== GLYMA_08G081400 (PPM-type phosphatase domain-containing protein) in Glycine max ==

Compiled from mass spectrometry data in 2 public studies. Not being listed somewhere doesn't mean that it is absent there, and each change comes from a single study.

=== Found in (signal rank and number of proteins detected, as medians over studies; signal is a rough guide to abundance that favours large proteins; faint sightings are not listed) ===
  alternative protein food; #950 of 4300 (1 study)
  tofu; #630 of 1300 (1 study)
  tempeh (microbial community with Glycine max); #730 of 1100 (1 study)